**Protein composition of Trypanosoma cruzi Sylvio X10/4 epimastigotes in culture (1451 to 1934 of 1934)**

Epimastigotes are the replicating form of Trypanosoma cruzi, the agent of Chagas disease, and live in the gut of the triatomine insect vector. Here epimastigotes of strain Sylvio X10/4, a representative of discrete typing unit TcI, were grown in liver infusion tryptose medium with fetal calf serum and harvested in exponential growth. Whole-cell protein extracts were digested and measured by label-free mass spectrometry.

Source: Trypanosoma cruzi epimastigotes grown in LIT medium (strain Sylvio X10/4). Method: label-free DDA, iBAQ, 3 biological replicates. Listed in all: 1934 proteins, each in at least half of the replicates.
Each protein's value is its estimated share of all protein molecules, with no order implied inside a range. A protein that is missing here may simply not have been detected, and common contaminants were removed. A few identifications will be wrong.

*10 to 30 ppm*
GTP (Putative small GTP-binding protein Rab7); MOQ_000043 (tRNA-binding domain-containing protein); MOQ_000163 (Transketolase); MOQ_000606 (Cystathionine beta-synthase,cysteine synthase,serine sulfhydrylase); MOQ_001053 (Glutathione peroxidase); MOQ_001585 (Uncharacterized protein); MOQ_001786 (2-hydroxy-3-oxopropionate reductase, putative); MOQ_001919 (CRAL-TRIO domain-containing protein); MOQ_002596 (Uncharacterized protein); MOQ_002672 (Protein phosphatase); MOQ_002747 (Uncharacterized protein); MOQ_003047 (ABC transporter, putative); MOQ_003216 (SAM domain-containing protein); MOQ_003279 (Arginine N-methyltransferase, putative); MOQ_003921 (Cytochrome b-domain protein, putative); MOQ_004098 (Calpain-like cysteine peptidase); MOQ_004600 (Uncharacterized protein); MOQ_004801 (ATP-dependent RNA helicase, putative).
MOQ_004889 (C-CAP/cofactor C-like domain-containing protein); MOQ_006527 (Retrotransposon hot spot (RHS) protein, putative); MOQ_007588 (Translation initiation factor, putative); MOQ_008401 (Dihydrolipoamide acetyltransferase component of pyruvate dehydrogenase complex); MOQ_009380 (Actin interacting protein-like protein, putative); MOQ_009654 (Mitochondrial processing peptidase alpha subunit); NUP-1 (NUP-1); pyr1a-1b (Carbamyl phosphate synthase); Tc00.1047053418069.10 (Heat shock protein 70 (HSP70), putative); Tc00.1047053503509.10 (Uncharacterized protein); Tc00.1047053503829.80 (Uncharacterized protein); Tc00.1047053503841.70 (Aspartate aminotransferase); Tc00.1047053503855.30 (Adenylosuccinate lyase); Tc00.1047053503861.10 (Retrotransposon hot spot (RHS) protein, putative); Tc00.1047053503887.79 (HIT-type domain-containing protein); Tc00.1047053503943.14 (Flagellar attachment zone protein 1 conserved domain-containing protein); Tc00.1047053503975.40 (Present in the outer mitochondrial membrane proteome 22); Tc00.1047053503991.20 (Aminopeptidase P1, putative).
Tc00.1047053504107.10 (Calpain-like cysteine peptidase, putative); Tc00.1047053504109.200 (Retrotransposon hot spot (RHS) protein, putative); Tc00.1047053504153.180 (UDP-N-acetylglucosamine pyrophosphorylase, putative); Tc00.1047053504159.70 (Haloacid dehalogenase-like hydrolase); Tc00.1047053504163.60 (Uncharacterized protein); Tc00.1047053504199.10 (Uncharacterized protein); Tc00.1047053504243.10 (RNA-binding protein, putative); Tc00.1047053505965.50 (Phosphonopyruvate decarboxylase, putative); Tc00.1047053506195.190 (IFT81 calponin homology domain-containing protein); Tc00.1047053506247.150 (Thioesterase domain-containing protein); Tc00.1047053506247.40 (Ribosomal protein L1p/L10e family); Tc00.1047053506289.80 (Small GTP-binding protein, putative); Tc00.1047053506321.310 (Phosphoribosylpyrophosphate synthetase, putative); Tc00.1047053506401.90 (Centrin, putative); Tc00.1047053506411.10 (Thimet oligopeptidase, putative); Tc00.1047053506491.20 (Myosin heavy chain, putative); Tc00.1047053506543.100 (Uncharacterized protein); Tc00.1047053506551.10 (Nodulin-like domain-containing protein).
Tc00.1047053506559.270 (Sarcoplasmic reticulum glycoprotein, putative); Tc00.1047053506583.50 (Uncharacterized protein); Tc00.1047053506583.60 (Elongation factor G, mitochondrial); Tc00.1047053506591.30 (Band 7 domain-containing protein); Tc00.1047053506595.149 (Retrotransposon hot spot (RHS) protein, putative); Tc00.1047053506625.100 (Uncharacterized protein); Tc00.1047053506625.60 (Inositol 5-phosphatase 1, putative); Tc00.1047053506629.70 (Cysteine desulfurase, putative); Tc00.1047053506681.40 (Sodium stibogluconate resistance protein); Tc00.1047053506681.70 (Threonine dehydratase-like, putative); Tc00.1047053506773.120 (mRNA (guanine-N(7))-methyltransferase); Tc00.1047053506779.50 (Proteasome beta 3 subunit, putative); Tc00.1047053506825.200 (Uncharacterized protein); Tc00.1047053506829.90 (Uncharacterized protein); Tc00.1047053506851.20 (Choline dehydrogenase, putative); Tc00.1047053506927.20 (Uncharacterized protein); Tc00.1047053506947.10 (Nodulin-like domain-containing protein); Tc00.1047053506963.110 (Nudix hydrolase, putative).
Tc00.1047053506989.210 (U-box domain protein, putative); Tc00.1047053506989.309 (Uncharacterized protein); Tc00.1047053507047.80 (Zinc-finger protein ZPR1, putative); Tc00.1047053507167.20 (Retrotransposon hot spot (RHS) protein, putative); Tc00.1047053507297.20 (Cysteinyl-tRNA synthetase, putative); Tc00.1047053507541.20 (Uncharacterized protein); Tc00.1047053507611.10 (Retrotransposon hot spot (RHS) protein, putative); Tc00.1047053507629.20 (Uncharacterized protein); Tc00.1047053507639.10 (Poly-zinc finger protein 2, putative); Tc00.1047053507669.139 (Uncharacterized protein); Tc00.1047053507669.220 (J domain-containing protein); Tc00.1047053507675.10 (Uncharacterized protein); Tc00.1047053507709.120 (Uncharacterized protein); Tc00.1047053507809.30 (Ribose-phosphate pyrophosphokinase, putative); Tc00.1047053507817.70 (Leucine zipper transcription factor-like protein 1); Tc00.1047053507895.124 (DUF7759 domain-containing protein); Tc00.1047053508307.170 (Ribosome assembly factor mrt4); Tc00.1047053508347.80 (Uncharacterized protein).
Tc00.1047053508373.29 (Orotidine-5-phosphate decarboxylase/orotate phosphoribosyltransferase, putative); Tc00.1047053508397.79 (Uncharacterized protein); Tc00.1047053508445.10 (Rab11B GTPase, putative); Tc00.1047053508547.110 (ATP-dependent DEAD/H RNA helicase, putative); Tc00.1047053508547.30 (Acyl-CoA dehydrogenase, mitochondrial, putative); Tc00.1047053508585.10 (Thioredoxin domain-containing protein); Tc00.1047053508637.69 (Uncharacterized protein); Tc00.1047053508699.40 (Eukaryotic translation initiation factor 3 subunit E); Tc00.1047053508813.80 (EF-hand domain-containing protein); Tc00.1047053508851.50 (Uncharacterized protein); Tc00.1047053508895.80 (Intraflagellar transport protein component, putative); Tc00.1047053508981.30 (Glutaredoxin domain-containing protein); Tc00.1047053508995.40 (Vesicle-fusing ATPase, putative); Tc00.1047053509023.100 (Vacuolar transporter chaperone 4); Tc00.1047053509065.90 (DUF2817 domain-containing protein); Tc00.1047053509179.100 (FAD-binding PCMH-type domain-containing protein); Tc00.1047053509207.90 (Pyrroline-5-carboxylate reductase); Tc00.1047053509229.90 (C3H1-type domain-containing protein).
Tc00.1047053509335.10 (Retrotransposon hot spot (RHS) protein, putative); Tc00.1047053509339.4 (Poly(A) export protein, putative); Tc00.1047053509399.20 (Metacaspase, putative); Tc00.1047053509537.70 (Uncharacterized protein); Tc00.1047053509693.100 (2-aminoethylphosphonate:pyruvateaminotransferase-like protein, putative); Tc00.1047053509767.120 (GAF domain-containing protein); Tc00.1047053509767.220 (RING-type E3 ubiquitin transferase); Tc00.1047053509835.20 (Translation initiation factor eIF2B subunit-like protein, putative); Tc00.1047053509877.10 (Enkurin domain-containing protein); Tc00.1047053509903.5 (Retrotransposon hot spot (RHS) protein, putative); Tc00.1047053509937.160 (J domain-containing protein); Tc00.1047053509937.180 (Tyrosyl-tRNA synthetase, putative); Tc00.1047053509937.90 (Regulatory subunit of protein kinase a-like protein); Tc00.1047053510053.60 (Cytidine deaminase-like protein, putative); Tc00.1047053510065.10 (Uncharacterized protein); Tc00.1047053510149.120 (Flagellar radial spoke protein-like, putative); Tc00.1047053510149.80 (ABC transporter, putative); Tc00.1047053510187.160 (Developmentally regulated GTP-binding protein, putative).
Tc00.1047053510421.140 (STim1); Tc00.1047053510543.90 (Retrotransposon hot spot (RHS) protein, putative); Tc00.1047053510595.20 (Smr domain-containing protein); Tc00.1047053510661.90 (ATP-dependent RNA helicase, putative); Tc00.1047053510735.70 (Uncharacterized protein); Tc00.1047053510763.30 (Short-chain dehydrogenase); Tc00.1047053510817.50 (Amastigote surface protein-2); Tc00.1047053510879.30 (Signal recognition particle subunit SRP68); Tc00.1047053511211.20 (Coatomer subunit gamma); Tc00.1047053511231.69 (Uncharacterized protein); Tc00.1047053511245.190 (Large ribosomal subunit protein bL21m); Tc00.1047053511279.60 (Glucosidase II subunit alpha); Tc00.1047053511285.90 (Proteasome regulatory non-ATPase subunit 8, putative); Tc00.1047053511295.50 (Uncharacterized protein); Tc00.1047053511301.110 (Inosine-5-monophosphate dehydrogenase); Tc00.1047053511309.70 (UDP-GlcNAc:polypeptide N-acetylglucosaminyltransferase); Tc00.1047053511367.170 (Vacuolar protein sorting-associated protein 35); Tc00.1047053511389.140 (inosine/xanthosine triphosphatase).
Tc00.1047053511391.180 (Golgi/lysosome glycoprotein, putative); Tc00.1047053511391.200 (Pitrilysin-like metalloprotease, putative); Tc00.1047053511421.200 (ARM-like helical domain-containing protein); Tc00.1047053511573.40 (Mitogen-activated protein kinase, putative); Tc00.1047053511627.60 (Vesicle-associated membrane protein (VAMP), putative); Tc00.1047053511803.40 (CS domain-containing protein); Tc00.1047053511807.110 (GMP synthase, putative); Tc00.1047053511807.290 (SEP domain-containing protein); Tc00.1047053511837.70 (Mitogen activated protein kinase, putative); Tc00.1047053511847.50 (SURF1-like protein); Tc00.1047053511909.60 (Thioredoxin-like fold domain-containing protein); TcAP (DNA-(apurinic or apyrimidinic site) lyase); Tcc1l8.5 (Putative hydroxyacylglutathione hydrolase); TCDM_00457 (Uncharacterized protein); TCDM_00513 (Kinesin-like protein); TCDM_00555 (IQ calmodulin-binding protein); TCDM_00574 (DNA-directed RNA polymerase); TCDM_00671 (EF-hand domain-containing protein).
TCDM_00847 (Uncharacterized protein); TCDM_00902 (Clathrin coat assembly protein); TCDM_00904 (Pyruvate dehydrogenase (Lipoamide) kinase); TCDM_00954 (Treble clef zinc finger domain-containing protein); TCDM_01225 (Dolicholphosphate-mannose synthase); TCDM_01389 (NFACT RNA-binding domain-containing protein); TCDM_01429 (CRAL-TRIO domain-containing protein); TCDM_01493 (DREV methyltransferase); TCDM_01562 (Uncharacterized protein); TCDM_01612 (Uncharacterized protein); TCDM_01924 (Peripherally associated); TCDM_01926 (WD repeat-containing protein 54 beta-propeller domain-containing protein); TCDM_01956 (Nucleoporin); TCDM_02031 (RRM domain-containing protein); TCDM_02064 (C3H1-type domain-containing protein); TCDM_02065 (Lanosterol 14-alpha-demethylase); TCDM_02084 (CAS/CSE/importin domain protein); TCDM_02183 (VHS domain-containing protein).
TCDM_02215 (MIF4G domain-containing protein); TCDM_02290 (2-oxoglutarate dehydrogenase E1 component); TCDM_02490 (Phosphomannomutase-like protein); TCDM_02927 (Paraflagellar rod component); TCDM_02955 (Syntaxin); TCDM_02984 (UBX domain-containing protein); TCDM_03150 (Glutaminyl-tRNA synthetase); TCDM_03177 (Aldehyde dehydrogenase); TCDM_03217 (Uncharacterized protein); TCDM_03362 (Importin 1); TCDM_03710 (Nuclear lim interactor-interacting factor); TCDM_03809 (Flagellum attachment zone protein 3); TCDM_03869 (Amidase domain-containing protein); TCDM_03890 (Mitochondrial DNA topoisomerase II); TCDM_03997 (Spliced leader RNA PSE-promoter transcription factor); TCDM_04102 (AAA+ ATPase domain-containing protein); TCDM_04464 (RNA guanylyltransferase); TCDM_04568 (EF-hand domain-containing protein).
TCDM_04873 (Uncharacterized protein); TCDM_05592 (Methionine aminopeptidase 2); TCDM_05753 (AAA ATPase); TCDM_06077 (Kinetoplast DNA-associated protein); TCDM_06187 (Glutamine-dependent carbamoyl-phosphate synthetase); TCDM_06371 (RNA helicase); TCDM_06401 (Membrane-bound acid phosphatase); TCDM_06403 (Eukaryotic translation initiation factor); TCDM_06420 (Coatomer subunit gamma); TCDM_06503 (Fumarate hydratase); TCDM_06572 (G10 protein); TCDM_06675 (Serine carboxypeptidase S28); TCDM_07100 (Proteasome regulatory non-ATPase subunit 2); TCDM_07163 (Signal recognition particle receptor subunit beta); TCDM_07278 (Dihydrolipoamide acetyltransferase component of pyruvate dehydrogenase complex); TCDM_07317 (Importin N-terminal domain-containing protein); TCDM_07553 (Uncharacterized protein); TCDM_07703 (Uncharacterized protein).
TCDM_07721 (Mitochondrial carrier protein); TCDM_07758 (N-acetyltransferase complex ARD1 subunit); TCDM_07896 (Oligosaccharyl transferase subunit); TCDM_08000 (Serine/threonine-protein phosphatase 2A activator); TCDM_08229 (Eukaryotic translation initiation factor 3 subunit a); TCDM_08231 (Retrotransposon hot spot (RHS) protein); TCDM_08305 (Rac serine-threonine kinase); TCDM_08492 (BRCT domain-containing protein); TCDM_08494 (HECT domain-containing protein); TCDM_08554 (GOLD domain-containing protein); TCDM_08577 (Serine/threonine-protein kinase a); TCDM_08578 (Acetyl-CoA carboxylase); TCDM_08776 (Heat shock protein 70); TCDM_08783 (Phosphatidylinositol 4-phosphate 5-kinase); TCDM_08916 (V-type proton ATPase subunit a); TCDM_09001 (Protein kinase); TCDM_09027 (IFT80/172/WDR35 TPR domain-containing protein); TCDM_09034 (Uncharacterized protein).
TCDM_09433 (Endo-beta-N-acetylglucosaminidase); TCDM_09598 (DUF7623 domain-containing protein); TCDM_09728 (Peptidase); TCDM_09816 (Methylthioribose-1-phosphate isomerase); TCDM_09928 (Intraflagellar transport protein-like protein); TCDM_10094 (Nucleoporin NSP1-like C-terminal domain-containing protein); TCDM_10686 (Uncharacterized protein); TCDM_10814 (Acetylornithine deacetylase); TCDM_11084 (Ribosome production factor 2 homolog); TCDM_11153 (Retrotransposon hot spot (RHS) protein); TCDM_11283 (Retrotransposon hot spot (RHS) protein); TCDM_11312 (Retrotransposon hot spot (RHS) protein); TCDM_11494 (Cell cycle sequence binding phosphoprotein (RBP33)); TCDM_11532 (C3H1-type domain-containing protein); TCDM_11584 (Retrotransposon hot spot (RHS) protein); TCDM_11736 (Uncharacterized protein); TCDM_12177 (Trans-sialidase); TCDM_13464 (Retrotransposon hot spot (RHS) protein).
TCDM_14255 (Rhodanese domain-containing protein); TCDM_14281 (Dynein light chain); TCDM_14313 (Uncharacterized protein); TCDM_14502 (Uncharacterized protein); tcrpn1-2 (Proteasome regulatory non-ATPase subunit 1-2); V5BPT7 (Phosphomevalonate kinase e-like protein).

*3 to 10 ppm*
A5JUX4 (Surface protein-2); MOQ_000196 (Uncharacterized protein); MOQ_000595 (Glycerol-3-phosphate dehydrogenase); MOQ_000955 (Trifunctional enzyme alpha subunit, mitochondrial-like protein); MOQ_001005 (CCR4-NOT transcription complex subunit 1); MOQ_001050 (Uncharacterized protein); MOQ_001157 (DUF7623 domain-containing protein); MOQ_001205 (5-3 exonuclease XRNA, putative); MOQ_001451 (Membrane-bound acid phosphatase, putative); MOQ_001731 (Calpain-like cysteine peptidase, putative); MOQ_001852 (Kinesin motor domain-containing protein); MOQ_002151 (Uncharacterized protein); MOQ_002369 (Aminopeptidase); MOQ_002382 (Sec1 family transport protein, putative); MOQ_002495 (Phosphomannomutase-like protein, putative); MOQ_002793 (Uncharacterized protein); MOQ_003794 (Band 7 domain-containing protein); MOQ_003890 (NADH-dependent fumarate reductase, putative); MOQ_004064 (Elongation factor, putative).
MOQ_004099 (Calpain-like cysteine peptidase); MOQ_004206 (Nucleoporin); MOQ_004963 (Prolyl-tRNA synthetase, putative,bifunctional aminoacyl-tRNA synthetase, putative); MOQ_005091 (Aminopeptidase P1); MOQ_006124 (Prolyl oligopeptidase, putative,serine peptidase clan SC, family S9A, putative); MOQ_006223 (DNA topoisomerase II, putative); MOQ_006544 (Guanine nucleotide-binding protein beta subunit-like protein); MOQ_006720 (T-complex protein 1 subunit delta); MOQ_008585 (60S ribosomal protein L13, putative); MOQ_010040 (Imidazolonepropionase, putative); MOQ_010228 (Uncharacterized protein); RPIIls (DNA-directed RNA polymerase subunit); Tc00.1047053503479.70 (Uncharacterized protein); Tc00.1047053503631.9 (Uncharacterized protein); Tc00.1047053503843.40 (Chaperone DnaJ protein, putative); Tc00.1047053503855.40 (Calpain-like cysteine peptidase, putative); Tc00.1047053503975.100 (Present in the outer mitochondrial membrane proteome 22); Tc00.1047053504149.160 (Phosphoinositide phospholipase C); Tc00.1047053504827.21 (PH domain-containing protein).
Tc00.1047053505183.20 (Malic enzyme); Tc00.1047053505919.80 (Retrotransposon hot spot (RHS) protein, putative); Tc00.1047053506155.30 (Kinesin-like protein, putative); Tc00.1047053506195.120 (Alpha-mannosidase); Tc00.1047053506195.160 (DUF1935 domain-containing protein); Tc00.1047053506195.210 (Uncharacterized protein); Tc00.1047053506297.30 (Sister chromatid cohesion protein); Tc00.1047053506355.160 (RanBD1 domain-containing protein); Tc00.1047053506357.130 (TOG domain-containing protein); Tc00.1047053506375.90 (Uncharacterized protein); Tc00.1047053506401.170 (Calcium-transporting ATPase); Tc00.1047053506401.200 (Uncharacterized protein); Tc00.1047053506401.220 (Electron transfer flavoprotein-ubiquinone oxidoreductase, putative); Tc00.1047053506405.10 (Phosphomannomutase-like protein, putative); Tc00.1047053506605.40 (VWFA domain-containing protein); Tc00.1047053506657.40 (ADP/ATP translocase, putative); Tc00.1047053506679.180 (3-transmembrane protein A13); Tc00.1047053506709.10 (Uncharacterized protein); Tc00.1047053506737.100 (Nucleoside 2-deoxyribosyltransferase).
Tc00.1047053506779.20 (Uncharacterized protein); Tc00.1047053506779.80 (Pantothenate kinase subunit, putative); Tc00.1047053506793.90 (Uncharacterized protein); Tc00.1047053506989.30 (ABC transporter, putative); Tc00.1047053507015.10 (Retrotransposon hot spot (RHS) protein, putative); Tc00.1047053507047.150 (FAD-binding PCMH-type domain-containing protein); Tc00.1047053507063.150 (Uncharacterized protein); Tc00.1047053507083.20 (Dispersed gene family protein 1 (DGF-1), putative); Tc00.1047053507517.50 (Uncharacterized protein); Tc00.1047053507691.50 (Retrotransposon hot spot (RHS) protein, putative); Tc00.1047053507809.110 (Uncharacterized protein); Tc00.1047053507933.10 (Plectin); Tc00.1047053508041.60 (Eukaryotic release factor 3, putative); Tc00.1047053508085.10 (GMP synthase, putative); Tc00.1047053508127.9 (Large ribosomal subunit protein uL29m); Tc00.1047053508153.1080 (Uncharacterized protein); Tc00.1047053508153.120 (Ubiquitinyl hydrolase 1); Tc00.1047053508177.90 (Saccharopine dehydrogenase NADP binding domain-containing protein); Tc00.1047053508241.130 (RNA-editing substrate-binding complex 6 protein domain-containing protein).
Tc00.1047053508307.80 (RNA-editing substrate-binding complex 8 protein HEAT repeats domain-containing protein); Tc00.1047053508347.120 (Importin N-terminal domain-containing protein); Tc00.1047053508387.160 (Phosphatidylinositol 4-phosphate 5-kinase); Tc00.1047053508479.180 (EF-hand domain-containing protein); Tc00.1047053508809.40 (Uncharacterized protein); Tc00.1047053508837.80 (Clu domain-containing protein); Tc00.1047053509053.179 (RNA-binding protein, putative); Tc00.1047053509223.20 (Retrotransposon hot spot (RHS) protein, putative); Tc00.1047053509265.10 (Retrotransposon hot spot (RHS) protein, putative); Tc00.1047053509589.40 (Uncharacterized protein); Tc00.1047053509757.20 (Leucine carboxyl methyltransferase, putative); Tc00.1047053509937.20 (Multifunctional fusion protein); Tc00.1047053510007.70 (ATP-dependent zinc metallopeptidase, putative); Tc00.1047053510101.70 (Pretranslocation protein, alpha subunit, putative); Tc00.1047053510301.80 (N-acetyltransferase subunit Nat1, putative); Tc00.1047053510431.20 (Uncharacterized protein); Tc00.1047053510535.100 (Cysteine peptidase C (CPC), putative); Tc00.1047053510629.420 (Protein phosphatase 1, regulatory subunit, putative); Tc00.1047053510643.190 (Retrotransposon hot spot (RHS) protein, putative).
Tc00.1047053510719.20 (Short-chain dehydrogenase, putative); Tc00.1047053510741.150 (Present in the outer mitochondrial membrane proteome 7); Tc00.1047053510797.30 (EF-hand domain-containing family member C2); Tc00.1047053510877.20 (Flagellar attachment zone protein 1 conserved domain-containing protein); Tc00.1047053510889.80 (Serine/threonine-protein phosphatase); Tc00.1047053510943.80 (ABC transporter, putative); Tc00.1047053511003.30 (RNA helicase); Tc00.1047053511003.60 (Thiolase protein-like protein); Tc00.1047053511011.10 (Retrotransposon hot spot (RHS) protein, putative); Tc00.1047053511019.74 (Retrotransposon hot spot (RHS) protein, putative); Tc00.1047053511285.50 (Protein SEY1 homolog); Tc00.1047053511441.10 (Calpain cysteine peptidase, putative); Tc00.1047053511517.60 (C-1-tetrahydrofolate synthase, cytoplasmic, putative); Tc00.1047053511555.90 (Acyl-CoA binding protein, putative); Tc00.1047053511585.70 (Heat shock protein 70 (HSP70), putative); Tc00.1047053511589.160 (Replication factor C, subunit 4, putative); Tc00.1047053511635.40 (Protein tyrosine phosphatase, putative); Tc00.1047053511649.70 (Structural maintenance of chromosomes protein); Tc00.1047053511693.50 (ATP-grasp domain-containing protein).
Tc00.1047053511711.110 (DUF3456 domain-containing protein); Tc00.1047053511761.10 (UTP-monosaccharide-1-phosphate uridylyltransferase); Tc00.1047053511903.290 (Guanine nucleotide-binding protein subunit beta-like protein); Tc00.1047053511909.50 (Thioredoxin-like fold domain-containing protein); Tc00.1047053511929.30 (Retrotransposon hot spot (RHS) protein, putative); TC3_47I12.8 (TC3_47I12.8); TCDM_00064 (Non-canonical E2 ubiquitin-conjugating enzyme C-terminal domain-containing protein); TCDM_00106 (T-complex protein 1); TCDM_00155 (ATP-dependent RNA helicase); TCDM_00206 (Pentacotripeptide-repeat region of PRORP domain-containing protein); TCDM_00363 (ATP-dependent DEAD/H RNA helicase); TCDM_00470 (Uncharacterized protein); TCDM_00530 (Intraflagellar transport protein 80); TCDM_00709 (Unspecified product); TCDM_00863 (Actin); TCDM_00928 (Uncharacterized protein); TCDM_01174 (Mitogen-activated protein kinase); TCDM_01192 (Protein phosphatase 2C); TCDM_01635 (Nucleolar GTP-binding protein 1).
TCDM_01802 (Cation-transporting ATPase); TCDM_01859 (Uncharacterized protein); TCDM_02059 (Dynein regulatory complex subunit 3); TCDM_02296 (Malate dehydrogenase (Quinone)); TCDM_02299 (Signal recognition particle receptor like protein); TCDM_02308 (UDP-galactopyranose mutase); TCDM_02614 (Mu-adaptin 1); TCDM_02857 (Pentacotripeptide-repeat region of PRORP domain-containing protein); TCDM_03065 (Protein kinase); TCDM_03157 (Uncharacterized protein); TCDM_03201 (Uncharacterized protein); TCDM_03439 (Uncharacterized protein); TCDM_03482 (Paraflagellar rod component); TCDM_03691 (Uncharacterized protein); TCDM_03823 (Uncharacterized protein); TCDM_03848 (Uncharacterized protein); TCDM_04048 (START domain-containing protein); TCDM_04265 (Letm1 RBD domain-containing protein); TCDM_04273 (Uncharacterized protein).
TCDM_04438 (Uncharacterized protein); TCDM_04669 (Ubiquitin-conjugating enzyme variant Kua); TCDM_04889 (Thiolase protein-like protein); TCDM_05171 (Inositol-1-monophosphatase); TCDM_05303 (Uncharacterized protein); TCDM_05315 (Peroxisome assembly protein); TCDM_05424 (Immunodominant antigen); TCDM_05684 (BRCT domain-containing protein); TCDM_05872 (Uncharacterized protein); TCDM_05969 (Beta-adaptin); TCDM_06478 (Uncharacterized protein); TCDM_06484 (Lysosomal/endosomal membrane protein p67); TCDM_06603 (Cytochrome P450); TCDM_06835 (Uncharacterized protein); TCDM_06984 (Peptidase M24 domain-containing protein); TCDM_07602 (Aminomethyltransferase); TCDM_07645 (EF-hand domain-containing family member C2); TCDM_07700 (Calpain-like cysteine peptidase); TCDM_07947 (Uncharacterized protein).
TCDM_07956 (CHAT domain-containing protein); TCDM_08268 (Uncharacterized protein); TCDM_08273 (Nuclear pore protein); TCDM_08288 (Dipeptidyl-peptidase 8-like serine peptidase); TCDM_08350 (Acetyl-coenzyme A synthetase); TCDM_08356 (Uncharacterized protein); TCDM_08466 (Nitrate reductase); TCDM_08538 (Uncharacterized protein); TCDM_08680 (Trichohyalin-plectin-homology domain-containing protein); TCDM_08696 (Aminopeptidase); TCDM_08774 (Glyceraldehyde-3-phosphate dehydrogenase); TCDM_08833 (ODAD1 central coiled coil region domain-containing protein); TCDM_09599 (Calpain catalytic domain-containing protein); TCDM_09869 (Choline/carnitine O-acyltransferase); TCDM_10216 (EF-hand domain-containing family member C2); TCDM_10537 (Uncharacterized protein); TCDM_10966 (Retrotransposon hot spot (RHS) protein); TCDM_11011 (Uncharacterized protein); TCDM_11281 (Retrotransposon hot spot (RHS) protein).
TCDM_11449 (Retrotransposon hot spot (RHS) protein); V5ANJ2 (82-kDa surface antigen).

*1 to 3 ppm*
MOQ_001351 (DNA topoisomerase); MOQ_002315 (Dynein heavy chain, putative); MOQ_002942 (HECT-type E3 ubiquitin transferase); MOQ_003006 (Membrane associated protein, putative); MOQ_004735 (Kinesin, putative); MOQ_009018 (Uncharacterized protein); Tc00.1047053503719.39 (Uncharacterized protein); Tc00.1047053503975.50 (Uncharacterized protein); Tc00.1047053504153.120 (Frag1/DRAM/Sfk1 family); Tc00.1047053506829.100 (Fatty acyl CoA syntetase 1, putative); Tc00.1047053506855.310 (Uncharacterized protein); Tc00.1047053507625.10 (Retrotransposon hot spot (RHS) protein, putative); Tc00.1047053509551.140 (SET domain-containing protein); Tc00.1047053509683.10 (Uncharacterized protein); Tc00.1047053509999.40 (Sec16 Sec23-binding domain-containing protein); Tc00.1047053510101.250 (Uncharacterized protein).
Tc00.1047053510101.270 (START domain-containing protein); Tc00.1047053510247.10 (R27-2 protein, putative); Tc00.1047053510879.50 (Regulatory subunit of protein kinase a-like protein, putative); Tc00.1047053511527.70 (Myosin heavy chain, putative); Tc00.1047053511575.130 (Folate/pteridine transporter, putative); TCDM_01538 (Tubulin tyrosine ligase); TCDM_02199 (Uncharacterized protein); TCDM_02973 (Protein transport protein Sec24A); TCDM_03132 (MIF4G domain-containing protein); TCDM_03461 (Hook complex protein, conserved); TCDM_04487 (BRO1 domain-containing protein); TCDM_04857 (Multidrug resistance protein E); TCDM_05985 (Nucleoporin); TCDM_07148 (HEAT repeat-containing protein 1); TCDM_08181 (Ubiquitin-protein ligase).

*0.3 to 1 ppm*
MOQ_006300 (Uncharacterized protein); Tc00.1047053459199.10 (Retrotransposon hot spot (RHS) protein, putative); TCDM_01279 (Dynein heavy chain).